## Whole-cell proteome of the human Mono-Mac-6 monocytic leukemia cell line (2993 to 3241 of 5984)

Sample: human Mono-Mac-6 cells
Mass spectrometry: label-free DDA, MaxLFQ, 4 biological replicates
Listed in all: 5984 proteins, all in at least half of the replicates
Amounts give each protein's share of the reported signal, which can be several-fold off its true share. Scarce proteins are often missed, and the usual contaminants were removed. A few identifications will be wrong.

SPAG7 (Sperm-associated antigen 7) [O75391]: 31 ppm; TBXAS1 (Thromboxane-A synthase) [P24557]: 31 ppm; PPP4R3B (Serine/threonine-protein phosphatase 4 regulatory subunit 3B) [Q5MIZ7]: 31 ppm; CD38 (ADP-ribosyl cyclase/cyclic ADP-ribose hydrolase 1) [P28907]: 31 ppm; CAPN7 (Calpain-7) [Q9Y6W3]: 31 ppm; AVEN (Cell death regulator Aven) [Q9NQS1]: 31 ppm; UBR1 (E3 ubiquitin-protein ligase UBR1) [Q8IWV7]: 31 ppm; TFIP11 (Tuftelin-interacting protein 11) [Q9UBB9]: 31 ppm; RRP7A (Ribosomal RNA-processing protein 7 homolog A) [Q9Y3A4]: 31 ppm; TOR1A (Torsin-1A) [O14656]: 30 ppm.
ERGIC3 (Endoplasmic reticulum-Golgi intermediate compartment protein 3) [Q9Y282]: 30 ppm; PPM1B (Protein phosphatase 1B) [O75688]: 30 ppm; URB2 (Unhealthy ribosome biogenesis protein 2 homolog) [Q14146]: 30 ppm; UBE2Q1 (Ubiquitin-conjugating enzyme E2 Q1) [Q7Z7E8]: 30 ppm; PCNT (Pericentrin) [O95613]: 30 ppm; TNS3 (Tensin-3) [Q68CZ2]: 30 ppm; IPO8 (Importin-8) [O15397]: 30 ppm; MFSD1 (Lysosomal dipeptide transporter MFSD1) [Q9H3U5]: 30 ppm; CD82 (CD82 antigen) [P27701]: 30 ppm; FLAD1 (FAD synthase) [Q8NFF5]: 30 ppm.
TRIM24 (Transcription intermediary factor 1-alpha) [O15164]: 30 ppm; IRF8 (Interferon regulatory factor 8) [Q02556]: 30 ppm; CLCN7 (H(+)/Cl(-) exchange transporter 7) [P51798]: 30 ppm; MRPL58 (Large ribosomal subunit protein mL62) [Q14197]: 30 ppm; LIMD1 (LIM domain-containing protein 1) [Q9UGP4]: 30 ppm; TMEM165 (Putative divalent cation/proton antiporter TMEM165) [Q9HC07]: 30 ppm; BRK1 (Protein BRICK1) [Q8WUW1]: 30 ppm; SCLY (Selenocysteine lyase) [Q96I15]: 30 ppm; CHMP4A (Charged multivesicular body protein 4a) [Q9BY43]: 30 ppm; TRIP4 (Activating signal cointegrator 1) [Q15650]: 30 ppm.
ATRX (Transcriptional regulator ATRX) [P46100]: 30 ppm; NSD3 (Histone-lysine N-methyltransferase NSD3) [Q9BZ95]: 30 ppm; ABR (Active breakpoint cluster region-related protein) [Q12979]: 30 ppm; DCUN1D5 (DCN1-like protein 5) [Q9BTE7]: 30 ppm; RASSF2 (Ras association domain-containing protein 2) [P50749]: 30 ppm; WDR46 (WD repeat-containing protein 46) [O15213]: 30 ppm; ATP2B1 (Plasma membrane calcium-transporting ATPase 1) [P20020]: 30 ppm; ITCH (E3 ubiquitin-protein ligase Itchy homolog) [Q96J02]: 30 ppm; RNF113A (E3 ubiquitin-protein ligase RNF113A) [O15541]: 30 ppm; CBS (Cystathionine beta-synthase) [P35520]: 30 ppm.
SCARB2 (Lysosome membrane protein 2) [Q14108]: 30 ppm; EPN1 (Epsin-1) [Q9Y6I3]: 30 ppm; JMJD6 (Bifunctional arginine demethylase and lysyl-hydroxylase JMJD6) [Q6NYC1]: 30 ppm; CD81 (CD81 antigen) [P60033]: 30 ppm; ERG (Transcriptional regulator ERG) [P11308]: 30 ppm, seen in 2 of 4; VPS28 (Vacuolar protein sorting-associated protein 28 homolog) [Q9UK41]: 30 ppm; C2CD5 (C2 domain-containing protein 5) [Q86YS7]: 30 ppm; SHMT1 (Serine hydroxymethyltransferase, cytosolic) [P34896]: 30 ppm; MRPL4 (Large ribosomal subunit protein uL4m) [Q9BYD3]: 30 ppm; MAP2K3 (Dual specificity mitogen-activated protein kinase kinase 3) [P46734]: 30 ppm.
AARSD1 (Alanyl-tRNA editing protein Aarsd1) [Q9BTE6]: 30 ppm; SMAP1 (Stromal membrane-associated protein 1) [Q8IYB5]: 29 ppm; CPSF4 (Cleavage and polyadenylation specificity factor subunit 4) [O95639]: 29 ppm; ATF1 (Cyclic AMP-dependent transcription factor ATF-1) [P18846]: 29 ppm; POLR1G (DNA-directed RNA polymerase I subunit RPA34) [O15446]: 29 ppm; MAX (Protein max) [P61244]: 29 ppm; RBBP5 (Retinoblastoma-binding protein 5) [Q15291]: 29 ppm; EML2 (Echinoderm microtubule-associated protein-like 2) [O95834]: 29 ppm; MED1 (Mediator of RNA polymerase II transcription subunit 1) [Q15648]: 29 ppm; UTP3 (Something about silencing protein 10) [Q9NQZ2]: 29 ppm.
ARPP19 (cAMP-regulated phosphoprotein 19) [P56211]: 29 ppm; HEXIM1 (Protein HEXIM1) [O94992]: 29 ppm; UBQLN2 (Ubiquilin-2) [Q9UHD9]: 29 ppm; TBC1D23 (TBC1 domain family member 23) [Q9NUY8]: 29 ppm; STAG1 (Cohesin subunit SA-1) [Q8WVM7]: 29 ppm; PAAF1 (Proteasomal ATPase-associated factor 1) [Q9BRP4]: 29 ppm; VPS45 (Vacuolar protein sorting-associated protein 45) [Q9NRW7]: 29 ppm; BMI1 (Polycomb complex protein BMI-1) [P35226]: 29 ppm; VWA8 (von Willebrand factor A domain-containing protein 8) [A3KMH1]: 29 ppm; FHOD1 (FH1/FH2 domain-containing protein 1) [Q9Y613]: 29 ppm.
PPHLN1 (Periphilin-1) [Q8NEY8]: 29 ppm; CASP2 (Caspase-2) [P42575]: 29 ppm; MLH1 (DNA mismatch repair protein Mlh1) [P40692]: 29 ppm; COMMD4 (COMM domain-containing protein 4) [Q9H0A8]: 29 ppm; SAP30BP (SAP30-binding protein) [Q9UHR5]: 29 ppm; MARK2 (Serine/threonine-protein kinase MARK2) [Q7KZI7]: 29 ppm; TBK1 (Serine/threonine-protein kinase TBK1) [Q9UHD2]: 29 ppm; EIF1AD (Probable RNA-binding protein EIF1AD) [Q8N9N8]: 29 ppm; COA7 (Cytochrome c oxidase assembly factor 7) [Q96BR5]: 29 ppm; CDK5RAP3 (CDK5 regulatory subunit-associated protein 3) [Q96JB5]: 29 ppm.
TRA2A (Transformer-2 protein homolog alpha) [Q13595]: 29 ppm; NIP7 (60S ribosome subunit biogenesis protein NIP7 homolog) [Q9Y221]: 29 ppm; OGFOD1 (Prolyl 3-hydroxylase OGFOD1) [Q8N543]: 29 ppm; CDKN2C (Cyclin-dependent kinase 4 inhibitor C) [P42773]: 29 ppm; ZBTB7A (Zinc finger and BTB domain-containing protein 7A) [O95365]: 29 ppm; DERA (Deoxyribose-phosphate aldolase) [Q9Y315]: 29 ppm; DCTN4 (Dynactin subunit 4) [Q9UJW0]: 28 ppm; THOC6 (THO complex subunit 6) [Q86W42]: 28 ppm; CNTRL (Centriolin) [Q7Z7A1]: 28 ppm; RSBN1L (Lysine-specific demethylase RSBN1L) [Q6PCB5]: 28 ppm.
F11R (Junctional adhesion molecule A) [Q9Y624]: 28 ppm; LANCL2 (LanC-like protein 2) [Q9NS86]: 28 ppm; POLR1F (DNA-directed RNA polymerase I subunit RPA43) [Q3B726]: 28 ppm; PIGK (GPI-anchor transamidase) [Q92643]: 28 ppm; STAT2 (Signal transducer and activator of transcription 2) [P52630]: 28 ppm; DIMT1 (Dimethyladenosine transferase) [Q9UNQ2]: 28 ppm; GTF2H2/GTF2H2C (General transcription factor IIH subunit 2) [Q13888]: 28 ppm; WBP2 (WW domain-binding protein 2) [Q969T9]: 28 ppm; UBE2A (Ubiquitin-conjugating enzyme E2 A) [P49459]: 28 ppm; GHITM (Growth hormone-inducible transmembrane protein) [Q9H3K2]: 28 ppm.
RAB9A (Ras-related protein Rab-9A) [P51151]: 28 ppm; NBEAL2 (Neurobeachin-like protein 2) [Q6ZNJ1]: 28 ppm; SLC25A12 (Electrogenic aspartate/glutamate antiporter SLC25A12, mitochondrial) [O75746]: 28 ppm; NCBP2 (Nuclear cap-binding protein subunit 2) [P52298]: 28 ppm; JAGN1 (Protein jagunal homolog 1) [Q8N5M9]: 28 ppm; DEFB1 (Beta-defensin 1) [P60022]: 28 ppm; DYRK1A (Dual specificity tyrosine-phosphorylation-regulated kinase 1A) [Q13627]: 28 ppm; KNTC1 (Kinetochore-associated protein 1) [P50748]: 28 ppm; ZC3H13 (Zinc finger CCCH domain-containing protein 13) [Q5T200]: 28 ppm; NADK2 (NAD kinase 2, mitochondrial) [Q4G0N4]: 28 ppm.
ZNF451 (E3 SUMO-protein ligase ZNF451) [Q9Y4E5]: 28 ppm; EHMT2 (Histone-lysine N-methyltransferase EHMT2) [Q96KQ7]: 28 ppm; PIH1D1 (PIH1 domain-containing protein 1) [Q9NWS0]: 28 ppm; RUNX2 (Runt-related transcription factor 2) [Q13950]: 28 ppm; SLC2A1 (Solute carrier family 2, facilitated glucose transporter member 1) [P11166]: 28 ppm; NARS2 (Asparaginyl-tRNA synthetase) [Q96I59]: 28 ppm; EED (Polycomb protein EED) [O75530]: 28 ppm; MRPL9 (Large ribosomal subunit protein bL9m) [Q9BYD2]: 28 ppm; MON2 (Protein MON2 homolog) [Q7Z3U7]: 28 ppm; IRAK4 (Interleukin-1 receptor-associated kinase 4) [Q9NWZ3]: 28 ppm.
SLC7A5 (Large neutral amino acids transporter small subunit 1) [Q01650]: 28 ppm; KIAA2013 (Uncharacterized protein KIAA2013) [Q8IYS2]: 28 ppm; SLC27A2 (Long-chain fatty acid transport protein 2) [O14975]: 28 ppm; C19orf25 (UPF0449 protein C19orf25) [Q9UFG5]: 28 ppm; COX7C (Cytochrome c oxidase subunit 7C, mitochondrial) [P15954]: 28 ppm; CASP8 (Caspase-8) [Q14790]: 28 ppm; MFN2 (Mitofusin-2) [O95140]: 28 ppm; MSRA (Mitochondrial peptide methionine sulfoxide reductase) [Q9UJ68]: 28 ppm; LAT2 (Linker for activation of T-cells family member 2) [Q9GZY6]: 28 ppm; ACSL5 (Long-chain-fatty-acid--CoA ligase 5) [Q9ULC5]: 28 ppm.
GLIPR2 (Golgi-associated plant pathogenesis-related protein 1) [Q9H4G4]: 28 ppm; NCBP3 (Nuclear cap-binding protein subunit 3) [Q53F19]: 28 ppm; CRELD2 (Protein disulfide isomerase CRELD2) [Q6UXH1]: 28 ppm; FNTB (Protein farnesyltransferase subunit beta) [P49356]: 28 ppm; UBE2T (Ubiquitin-conjugating enzyme E2 T) [Q9NPD8]: 28 ppm; NCEH1 (Neutral cholesterol ester hydrolase 1) [Q6PIU2]: 28 ppm; COMMD8 (COMM domain-containing protein 8) [Q9NX08]: 28 ppm; PLK1 (Serine/threonine-protein kinase PLK1) [P53350]: 28 ppm; HAUS7 (HAUS augmin-like complex subunit 7) [Q99871]: 28 ppm; NOL10 (Nucleolar protein 10) [Q9BSC4]: 28 ppm.
CCDC137 (Coiled-coil domain-containing protein 137) [Q6PK04]: 28 ppm; DHX29 (ATP-dependent RNA helicase DHX29) [Q7Z478]: 28 ppm; SLMAP (Sarcolemmal membrane-associated protein) [Q14BN4]: 28 ppm; MED23 (Mediator of RNA polymerase II transcription subunit 23) [Q9ULK4]: 27 ppm; TAX1BP1 (Tax1-binding protein 1) [Q86VP1]: 27 ppm; MIPEP (Mitochondrial intermediate peptidase) [Q99797]: 27 ppm; ITGA6 (Integrin alpha-6) [P23229]: 27 ppm, seen in 3 of 4; PAXX (Protein PAXX) [Q9BUH6]: 27 ppm; CUTC (Copper homeostasis protein cutC homolog) [Q9NTM9]: 27 ppm; EFL1 (Elongation factor-like GTPase 1) [Q7Z2Z2]: 27 ppm.
LSG1 (Large subunit GTPase 1 homolog) [Q9H089]: 27 ppm; LARP4 (La-related protein 4) [Q71RC2]: 27 ppm; POLR1E (DNA-directed RNA polymerase I subunit RPA49) [Q9GZS1]: 27 ppm; SLC19A1 (Reduced folate transporter) [P41440]: 27 ppm; MYH14 (Myosin-14) [Q7Z406]: 27 ppm; LAGE3 (EKC/KEOPS complex subunit LAGE3) [Q14657]: 27 ppm; FAM98A (Protein FAM98A) [Q8NCA5]: 27 ppm; HMMR (Hyaluronan mediated motility receptor) [O75330]: 27 ppm; SAP130 (Histone deacetylase complex subunit SAP130) [Q9H0E3]: 27 ppm; KLHL6 (Kelch-like protein 6) [Q8WZ60]: 27 ppm.
KIFBP (KIF-binding protein) [Q96EK5]: 27 ppm; PIKFYVE (1-phosphatidylinositol 3-phosphate 5-kinase) [Q9Y2I7]: 27 ppm; PITPNC1 (Cytoplasmic phosphatidylinositol transfer protein 1) [Q9UKF7]: 27 ppm; CLPTM1L (Lipid scramblase CLPTM1L) [Q96KA5]: 27 ppm; AGPAT3 (1-acyl-sn-glycerol-3-phosphate acyltransferase gamma) [Q9NRZ7]: 27 ppm; SLC25A20 (Mitochondrial carnitine/acylcarnitine carrier protein) [O43772]: 27 ppm; DAGLB (Diacylglycerol lipase-beta) [Q8NCG7]: 27 ppm; ADPRS (ADP-ribosylhydrolase ARH3) [Q9NX46]: 27 ppm; CKS2 (Cyclin-dependent kinases regulatory subunit 2) [P33552]: 27 ppm; CTBP2 (C-terminal-binding protein 2) [P56545]: 27 ppm.
ORC2 (Origin recognition complex subunit 2) [Q13416]: 27 ppm; YARS2 (Tyrosine--tRNA ligase, mitochondrial) [Q9Y2Z4]: 27 ppm; ZNG1B (Zinc-regulated GTPase metalloprotein activator 1B) [Q8IUF1]: 27 ppm; GTPBP10 (GTP-binding protein 10) [A4D1E9]: 27 ppm; NIBAN2 (Protein Niban 2) [Q96TA1]: 27 ppm; LSM2 (U6 snRNA-associated Sm-like protein LSm2) [Q9Y333]: 27 ppm; RIOX1 (Ribosomal oxygenase 1) [Q9H6W3]: 27 ppm; PDLIM7 (PDZ and LIM domain protein 7) [Q9NR12]: 27 ppm; REPIN1 (DNA-binding protein REPIN1) [Q9BWE0]: 27 ppm; CCDC51 (Mitochondrial potassium channel) [Q96ER9]: 27 ppm.
EHHADH (Peroxisomal bifunctional enzyme) [Q08426]: 27 ppm; RBM42 (RNA-binding protein 42) [Q9BTD8]: 27 ppm; TRAF2 (TNF receptor-associated factor 2) [Q12933]: 27 ppm; RFTN1 (Raftlin) [Q14699]: 27 ppm; SELENOH (Selenoprotein H) [Q8IZQ5]: 27 ppm; SUGP1 (SURP and G-patch domain-containing protein 1) [Q8IWZ8]: 27 ppm; MTM1 (Myotubularin) [Q13496]: 27 ppm; FNDC3B (Fibronectin type III domain-containing protein 3B) [Q53EP0]: 27 ppm; SPECC1 (Cytospin-B) [Q5M775]: 27 ppm; CREBBP (CREB-binding protein) [Q92793]: 27 ppm.
PGGT1B (Geranylgeranyl transferase type-1 subunit beta) [P53609]: 27 ppm; CDK5 (Cyclin-dependent kinase 5) [Q00535]: 27 ppm; XPO6 (Exportin-6) [Q96QU8]: 27 ppm; PIP4K2A (Phosphatidylinositol 5-phosphate 4-kinase type-2 alpha) [P48426]: 27 ppm; ARL6IP4 (ADP-ribosylation factor-like protein 6-interacting protein 4) [Q66PJ3]: 27 ppm; PIK3C3 (Phosphatidylinositol 3-kinase catalytic subunit type 3) [Q8NEB9]: 27 ppm; RTN1 (Reticulon-1) [Q16799]: 26 ppm; SREK1 (Splicing regulatory glutamine/lysine-rich protein 1) [Q8WXA9]: 26 ppm; HTRA2 (Serine protease HTRA2, mitochondrial) [O43464]: 26 ppm; CGREF1 (Cell growth regulator with EF hand domain protein 1) [Q99674]: 26 ppm.
DDX31 (ATP-dependent DNA helicase DDX31) [Q9H8H2]: 26 ppm; FASTKD2 (FAST kinase domain-containing protein 2, mitochondrial) [Q9NYY8]: 26 ppm; AGA (N(4)-(beta-N-acetylglucosaminyl)-L-asparaginase) [P20933]: 26 ppm; RNF181 (E3 ubiquitin-protein ligase RNF181) [Q9P0P0]: 26 ppm; FANCD2 (Fanconi anemia group D2 protein) [Q9BXW9]: 26 ppm; PNO1 (RNA-binding protein PNO1) [Q9NRX1]: 26 ppm; ACTR8 (Actin-related protein 8) [Q9H981]: 26 ppm; DLG1 (Disks large homolog 1) [Q12959]: 26 ppm; TTC17 (Tetratricopeptide repeat protein 17) [Q96AE7]: 26 ppm; DENND4A (C-myc promoter-binding protein) [Q7Z401]: 26 ppm.
TAB1 (TGF-beta-activated kinase 1 and MAP3K7-binding protein 1) [Q15750]: 26 ppm; UFM1 (Ubiquitin-fold modifier 1) [P61960]: 26 ppm; TMEM87A (Transmembrane protein 87A) [Q8NBN3]: 26 ppm; CYBC1 (Cytochrome b-245 chaperone 1) [Q9BQA9]: 26 ppm; PEX11B (Peroxisomal membrane protein 11B) [O96011]: 26 ppm; POLR2I (DNA-directed RNA polymerase II subunit RPB9) [P36954]: 26 ppm; EXOSC2 (Exosome complex component RRP4) [Q13868]: 26 ppm; DDX55 (ATP-dependent RNA helicase DDX55) [Q8NHQ9]: 26 ppm; PSTPIP2 (Proline-serine-threonine phosphatase-interacting protein 2) [Q9H939]: 26 ppm; KIAA1143 (Uncharacterized protein KIAA1143) [Q96AT1]: 26 ppm.
FTO (Alpha-ketoglutarate-dependent dioxygenase FTO) [Q9C0B1]: 26 ppm; MRPL3 (Large ribosomal subunit protein uL3m) [P09001]: 26 ppm; ATXN2 (Ataxin-2) [Q99700]: 26 ppm; HIRIP3 (HIRA-interacting protein 3) [Q9BW71]: 26 ppm; KAT7 (Histone acetyltransferase KAT7) [O95251]: 26 ppm; SIGMAR1 (Sigma non-opioid intracellular receptor 1) [Q99720]: 26 ppm; EEF1A2 (Elongation factor 1-alpha 2) [Q05639]: 26 ppm; CCNK (Cyclin-K) [O75909]: 26 ppm; SDF2 (Stromal cell-derived factor 2) [Q99470]: 26 ppm; RABGAP1L (Rab GTPase-activating protein 1-like) [Q5R372]: 26 ppm.
NDUFB9 (NADH dehydrogenase [ubiquinone] 1 beta subcomplex subunit 9) [Q9Y6M9]: 26 ppm; IRAK3 (Interleukin-1 receptor-associated kinase 3) [Q9Y616]: 26 ppm; NOM1 (Nucleolar MIF4G domain-containing protein 1) [Q5C9Z4]: 26 ppm; TLK2 (Serine/threonine-protein kinase tousled-like 2) [Q86UE8]: 26 ppm; KRAS (GTPase KRas) [P01116]: 26 ppm; NOP9 (Nucleolar protein 9) [Q86U38]: 26 ppm; AAMP (Angio-associated migratory cell protein) [Q13685]: 26 ppm; VAC14 (Protein VAC14 homolog) [Q08AM6]: 26 ppm; ZFP91 (E3 ubiquitin-protein ligase ZFP91) [Q96JP5]: 26 ppm; PRKAG1 (5'-AMP-activated protein kinase subunit gamma-1) [P54619]: 26 ppm.
PPP4R1 (Serine/threonine-protein phosphatase 4 regulatory subunit 1) [Q8TF05]: 26 ppm; GABARAP (Gamma-aminobutyric acid receptor-associated protein) [O95166]: 25 ppm, seen in 3 of 4; SFSWAP (Splicing factor, suppressor of white-apricot homolog) [Q12872]: 25 ppm; SLX9 (Ribosome biogenesis protein SLX9 homolog) [Q9NSI2]: 25 ppm; RNASE6 (Ribonuclease K6) [Q93091]: 25 ppm; GPAA1 (GPI-anchor transamidase component GPAA1) [O43292]: 25 ppm; MCCC1 (Methylcrotonoyl-CoA carboxylase subunit alpha, mitochondrial) [Q96RQ3]: 25 ppm; IL1RAP (Interleukin-1 receptor accessory protein) [Q9NPH3]: 25 ppm; ISOC1 (Isochorismatase domain-containing protein 1) [Q96CN7]: 25 ppm.